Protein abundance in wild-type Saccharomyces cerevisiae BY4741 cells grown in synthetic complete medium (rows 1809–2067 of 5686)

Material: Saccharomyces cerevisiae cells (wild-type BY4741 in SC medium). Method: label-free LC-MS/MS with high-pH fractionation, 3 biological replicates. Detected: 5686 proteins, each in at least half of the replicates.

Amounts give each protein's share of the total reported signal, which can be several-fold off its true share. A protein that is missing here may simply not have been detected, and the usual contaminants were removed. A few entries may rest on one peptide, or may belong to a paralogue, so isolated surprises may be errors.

Rank	Gene name	Protein	Abundance (ppm)
1809	YJR142W	Uncharacterized protein YJR142W	40
1810	GRS66_001590	Aminopeptidase P N-terminal domain-containing protein	40
1811	AIM6	Altered inheritance of mitochondria protein 6	40
1812	SOG2	Leucine-rich repeat-containing protein SOG2	40
1813	POX1	Acyl-coenzyme A oxidase	40
1814	DUS3	tRNA-dihydrouridine(47) synthase [NAD(P)(+)]	40
1815	GCV2_2	Glycine cleavage system P protein	40
1816	UBC9	SUMO-conjugating enzyme UBC9	39
1817	SEH1	Nucleoporin SEH1	39
1818	PRP43	Pre-mRNA-splicing factor ATP-dependent RNA helicase PRP43	39
1819	AWRI1631_20830	Acetyl-CoA hydrolase	39
1820	RAD3	General transcription and DNA repair factor IIH helicase subunit XPD/RAD3	39
1821	VIN7_7104	ATP-dependent RNA helicase DBP3	39
1822	SVP26	Protein SVP26	39
1823	MGM101	Mitochondrial genome maintenance protein MGM101	39
1824	VIN7_10175	Pre10p	39
1825	RGI1	Respiratory growth induced protein 1	39
1826	LSG1	Large subunit GTPase 1	39
1827	CIR2	Probable electron transfer flavoprotein-ubiquinone oxidoreductase, mitochondrial	39
1828	TAN1	tRNA acetyltransferase TAN1	39
1829	GNA1	Glucosamine 6-phosphate N-acetyltransferase	39
1830	RSC1	Chromatin structure-remodeling complex subunit RSC1	39
1831	OM14_1	Mitochondrial outer membrane protein om14	39
1832	RSC9	Chromatin structure-remodeling complex subunit RSC9	39
1833	LAP3_2	Cysteine proteinase 1, mitochondrial	39
1834	PXL1	Paxillin-like protein 1	39
1835	SHS1	Seventh homolog of septin 1	39
1836	YTM1	Ribosome biogenesis protein YTM1	39
1837	SFB3	SED5-binding protein 3	39
1838	VIN7_10295	mRNA export factor MEX67	39
1839	YBP1	YAP1-binding protein 1	39
1840	YJU3	Monoglyceride lipase	39
1841	VIN7_7796	Mitochondrial import inner membrane translocase subunit TIM44	39
1842	SUA7	Transcription initiation factor IIB	39
1843	CDC21	Thymidylate synthase	39
1844	SLI15	Inner centromere protein SLI15	39
1845	YCR061W	Uncharacterized membrane protein YCR061W	39
1846	DOG2	2-deoxyglucose-6-phosphate phosphatase 2	39
1847	TRX3	Thioredoxin-3, mitochondrial	39
1848	LOC1	60S ribosomal subunit assembly/export protein LOC1	38
1849	MSB4	GTPase-activating protein MSB4	38
1850	POB3	FACT complex subunit POB3	38
1851	YGK1	5'-deoxynucleotidase YGK1	38
1852	PAT1	Deadenylation-dependent mRNA-decapping factor PAT1	38
1853	VIN7_7698	Aminopeptidase	38
1854	GRS66_010413	Leukotriene A(4) hydrolase	38
1855	ATP12	Protein ATP12, mitochondrial	38
1856	RAD50	DNA repair protein RAD50	38
1857	HUB1	Ubiquitin-like modifier HUB1	38
1858	GOR1	Glyoxylate reductase 1	38
1859	TCD2_2	tRNA threonylcarbamoyladenosine dehydratase	38
1860	GTT1	Glutathione S-transferase 1	38
1861	YIP1	Protein transport protein YIP1	38
1862	YPD1	Phosphorelay intermediate protein YPD1	38
1863	KRE6_2	Beta-glucan synthesis-associated protein	38
1864	VIN7_7121	Sds23p	38
1865	ISW1_2	Chromatin-remodeling ATPase isw1	38
1866	CST26	2-acyl-1-lysophosphatidylinositol acyltransferase	38
1867	YMR074C	Uncharacterized protein YMR074C	38
1868	NSA2	Ribosome biogenesis protein NSA2	38
1869	NUP120	Nucleoporin NUP120	38
1870	COX8	Cytochrome c oxidase subunit 8, mitochondrial	38
1871	CKI1	Choline kinase	38
1872	APS3	AP-3 complex subunit sigma	38
1873	MSP1	Outer mitochondrial transmembrane helix translocase	38
1874	DOT5	Peroxiredoxin DOT5	37
1875	VIN7_9816	adenosylmethionine decarboxylase	37
1876	ENT2	Epsin-2	37
1877	NAN1	NET1-associated nuclear protein 1	37
1878	YGP1	Protein YGP1	37
1879	ARP4	Actin-related protein 4	37
1880	AWRI1631_45140	YDR300Cp-like protein	37
1881	EMW1_2	Cell wall integrity protein	37
1882	YCR090C	UPF0587 protein YCR090C	37
1883	VIN7_5203	Rep2p	37
1884	YNL088W	DNA topoisomerase 2	37
1885	SEC7	ADP-ribosylation factor guanine nucleotide-exchange factor SEC7	37
1886	SRP101	Signal recognition particle receptor subunit alpha homolog	37
1887	IMP3	U3 small nucleolar ribonucleoprotein protein IMP3	37
1888	ZTA1	Probable quinone oxidoreductase	37
1889	AIM17	Probable oxidoreductase AIM17	37
1890	PAN1	Actin cytoskeleton-regulatory complex protein PAN1	37
1891	VIN7_7754	2-oxoglutarate reductase	37
1892	RFC1	Replication factor C subunit 1	37
1893	VTC4	Vacuolar transporter chaperone complex subunit 4	37
1894	RNH70	RNA exonuclease 1	37
1895	SEC66	Translocation protein SEC66	37
1896	SIF2	SIR4-interacting protein SIF2	37
1897	GNP1	High-affinity glutamine permease	37
1898	VID27	Vacuolar import and degradation protein 27	37
1899	VIN7_5883	Rsc6p	37
1900	RPB7	DNA-directed RNA polymerase II subunit RPB7	37
1901	GRS66_008678	Nucleoporin	37
1902	SHR3	Secretory component protein SHR3	37
1903	YER010C	4-hydroxy-4-methyl-2-oxoglutarate aldolase	37
1904	BUD20	Bud site selection protein 20	37
1905	PLP2	Phosducin-like protein 2	36
1906	POT1_2	acetyl-CoA C-acyltransferase	36
1907	ORM1	Protein ORM1	36
1908	TIP41	Type 2A phosphatase activator TIP41	36
1909	ELO1	Fatty acid elongase 1	36
1910	YPP1	Cargo-transport protein YPP1	36
1911	K7_RRP1	K7_Rrp1p	36
1912	YHR078W	Uncharacterized protein YHR078W	36
1913	MIC60	MICOS complex subunit MIC60	36
1914	TY1B-BL	Transposon Ty1-BL Gag-Pol polyprotein	36
1915	VIN7_9981	Sfl1p	36
1916	MSR1	Arginine--tRNA ligase, mitochondrial	36
1917	GSM1	Glucose starvation modulator protein 1	36
1918	REI1	Cytoplasmic 60S subunit biogenesis factor REI1	36
1919	GRS66_011225	PX domain-containing protein	36
1920	YPK1_2	non-specific serine/threonine protein kinase	36
1921	SCW4	Probable family 17 glucosidase SCW4	36
1922	MYO4_2	Class V myosin	36
1923	SRY1	L-threo-3-hydroxyaspartate ammonia-lyase	36
1924	PBP1	PAB1-binding protein 1	36
1925	COX12	Cytochrome c oxidase subunit 12, mitochondrial	36
1926	KRR1	KRR1 small subunit processome component	36
1927	ERV29	ER-derived vesicles protein ERV29	36
1928	EAP1	Protein EAP1	36
1929	BBP1	Spindle pole component BBP1	36
1930	AWRI1631_72320	Plasma membrane ATPase	36
1931	RIB1	GTP cyclohydrolase-2	36
1932	ENT1	Epsin-1	36
1933	FAP7	Adenylate kinase isoenzyme 6 homolog FAP7	36
1934	VIN7_7131	Dst1p	35
1935	PAM1	Protein PAM1	35
1936	ROT2	Glucosidase 2 subunit alpha	35
1937	PWP2	Periodic tryptophan protein 2	35
1938	OST3	Dolichyl-diphosphooligosaccharide--protein glycosyltransferase subunit 3	35
1939	RPA43	DNA-directed RNA polymerase I subunit RPA43	35
1940	NOT5	General negative regulator of transcription subunit 5	35
1941	MDJ1	DnaJ homolog 1, mitochondrial	35
1942	RRP3	ATP-dependent rRNA helicase RRP3	35
1943	VIN7_3444	Dic1p	35
1944	FMP27_2	Protein fmp27, mitochondrial	35
1945	VPS13_2	Vacuolar protein sorting-associated protein	35
1946	LSM1	LSM1-LSM7 complex subunit LSM1	35
1947	ALD2_2	Mitochondrial aldehyde dehydrogenase	35
1948	HOC1	Putative glycosyltransferase HOC1	35
1949	YGL242C	Ankyrin repeat-containing protein YGL242C	35
1950	ATX1	Copper chaperone ATX1	35
1951	RVB1	RuvB-like protein 1	35
1952	WHI3	Protein WHI3	35
1953	EFM1	Protein-lysine N-methyltransferase EFM1	35
1954	ARP9_2	Actin-like protein arp9 (SWI/SNF complex component arp9)	35
1955	NUP85	Nucleoporin NUP85	35
1956	ATP19	ATP synthase subunit K, mitochondrial	35
1957	VIN7_5352	Ecm1p	35
1958	SEC65	Signal recognition particle subunit SEC65	35
1959	VIN7_8614	Signal peptidase subunit 3	35
1960	ECM29	Proteasome component ECM29	35
1961	STU1	Protein STU1	35
1962	GAS1	1,3-beta-glucanosyltransferase GAS1	35
1963	SSD1	Protein SSD1	35
1964	GSY1	Glycogen [starch] synthase isoform 1	35
1965	SEC11	Signal peptidase complex catalytic subunit SEC11	35
1966	LYS4_2	Homoaconitase, mitochondrial	35
1967	DST1_2	Transcription elongation factor	35
1968	YLR407W	Uncharacterized protein YLR407W	35
1969	UTP13	U3 small nucleolar RNA-associated protein 13	34
1970	POL31	DNA polymerase delta small subunit	34
1971	GCD2	Translation initiation factor eIF2B subunit delta	34
1972	FCF2	rRNA-processing protein FCF2	34
1973	MRD1	Multiple RNA-binding domain-containing protein 1	34
1974	RTS1	Serine/threonine-protein phosphatase 2A 56 kDa regulatory subunit delta isoform	34
1975	LEU9	2-isopropylmalate synthase 2, mitochondrial	34
1976	ECM15	UPF0045 protein ECM15	34
1977	YIR035C	Uncharacterized oxidoreductase YIR035C	34
1978	SNZ1	Pyridoxal 5'-phosphate synthase subunit SNZ1	34
1979	LEM3	Phospholipid-transporting ATPase accessory subunit LEM3	34
1980	TOR1	Serine/threonine-protein kinase TOR1	34
1981	EFM4	Protein-lysine N-methyltransferase EFM4	34
1982	MED4	Mediator of RNA polymerase II transcription subunit 4	34
1983	CTK2	CTD kinase subunit beta	34
1984	SCS7_2	Ceramide very long chain fatty acid hydroxylase	34
1985	CLC1_2	Clathrin light chain	34
1986	HXT12	Putative hexose transporter 12	34
1987	YBR096W	Probable thioesterase YBR096W	34
1988	YPR063C	Uncharacterized protein YPR063C	34
1989	VIN7_7807	thioredoxin-dependent peroxiredoxin	34
1990	YKR018C	IML2-like protein YKR018C	34
1991	DBP4	ATP-dependent RNA helicase DBP4	34
1992	UBP2_2	Ubiquitin carboxyl-terminal hydrolase 2	34
1993	CAB2	Phosphopantothenate--cysteine ligase CAB2	34
1994	YPR010C-A	UPF0495 protein YPR010C-A	34
1995	TCB1_2	Tricalbin	34
1996	TCD2	tRNA threonylcarbamoyladenosine dehydratase 2	34
1997	LHS1	Heat shock protein 70 homolog LHS1	34
1998	GAD1_2	Glutamate decarboxylase	34
1999	YER134C	Putative magnesium-dependent phosphatase YER134C	34
2000	CAF16	CCR4-associated factor 16	34
2001	VIN7_9389	YNL313C-like protein	34
2002	PCL6	PHO85 cyclin-6	33
2003	ABZ1	Aminodeoxychorismate synthase	33
2004	VIN7_9555	YNL115C-like protein	33
2005	PTM1	Membrane protein PTM1	33
2006	END3	Actin cytoskeleton-regulatory complex protein END3	33
2007	ZRT3	Zinc-regulated transporter 3	33
2008	RRT14	Regulator of rDNA transcription 14	33
2009	IPT1	Inositolphosphotransferase 1	33
2010	AAP1	Alanine/arginine aminopeptidase	33
2011	YBR053C	Uncharacterized protein YBR053C	33
2012	RMD9	RNA-binding protein RMD9, mitochondrial	33
2013	GLO1	Glyoxalase I	33
2014	YHR045W	Putative uncharacterized protein YHR045W	33
2015	AMD1_2	AMP deaminase	33
2016	PUF4	Pumilio homology domain family member 4	33
2017	MCD4	GPI ethanolamine phosphate transferase 1	33
2018	DOM34	Protein DOM34	33
2019	ADR1	Regulatory protein ADR1	33
2020	SED4	Putative guanine nucleotide-exchange factor SED4	33
2021	YIL108W	Putative zinc metalloproteinase YIL108W	32
2022	VTC3	Vacuolar transporter chaperone 3 complex subunit 3	32
2023	YKR070W	Mitochondrial hydrolase YKR070W	32
2024	RAD27	Flap endonuclease 1	32
2025	NNR2	ATP-dependent (S)-NAD(P)H-hydrate dehydratase	32
2026	STE23	Ste23p	32
2027	RRP4	Exosome complex component RRP4	32
2028	HEM12	Uroporphyrinogen decarboxylase	32
2029	AKL1	Serine/threonine-protein kinase AKL1	32
2030	MET22	3'(2'),5'-bisphosphate nucleotidase	32
2031	GLC8	Protein GLC8	32
2032	SCY_4744	Leucine aminopeptidase 2	32
2033	PEX30	Peroxisomal membrane protein PEX30	32
2034	YBR056W	Uncharacterized glycosyl hydrolase YBR056W	32
2035	SEC12	Guanine nucleotide-exchange factor SEC12	32
2036	GYL1	Probable GTPase-activating protein GYL1	32
2037	RIB5	Riboflavin synthase	32
2038	VIN7_10574	Pin3p	32
2039	SPE1	Ornithine decarboxylase	32
2040	TSR2	Pre-rRNA-processing protein TSR2	32
2041	HRR25	Casein kinase I homolog HRR25	32
2042	MDL1	ATP-dependent permease MDL1, mitochondrial	32
2043	TIM13	Mitochondrial import inner membrane translocase subunit TIM13	32
2044	MET10	Sulfite reductase [NADPH] flavoprotein component	32
2045	AIM18	Altered inheritance of mitochondria protein 18, mitochondrial	32
2046	COX15	Heme A synthase COX15	32
2047	UBP3_2	Ubiquitin carboxyl-terminal hydrolase	32
2048	CNA1	Serine/threonine-protein phosphatase 2B catalytic subunit A1	32
2049	NTG1	Endonuclease III homolog 1	32
2050	AWRI1631_162540	YPL012Wp-like protein	32
2051	CUE5	Ubiquitin-binding protein CUE5	32
2052	ERG8	Phosphomevalonate kinase	32
2053	YIM1	Protein YIM1	32
2054	TIP20	Protein transport protein TIP20	32
2055	BRF1	Transcription factor IIIB 70 kDa subunit	32
2056	ICL2	Mitochondrial 2-methylisocitrate lyase ICL2	31
2057	SOP4	Protein SOP4	31
2058	SUC2	Invertase 2	31
2059	BEM2_2	Rho GTPase-activating protein	31
2060	TSR4	20S rRNA accumulation protein 4	31
2061	SEM1	26S proteasome complex subunit SEM1	31
2062	SOL1	6-phosphogluconolactonase-like protein 1	31
2063	XKS1	Xylulose kinase	31
2064	ALD3	Aldehyde dehydrogenase [NAD(P)+] 2	31
2065	SLY1	Protein SLY1	31
2066	PET123	Small ribosomal subunit protein mS26	31
2067	RKM1	Ribosomal lysine N-methyltransferase 1	31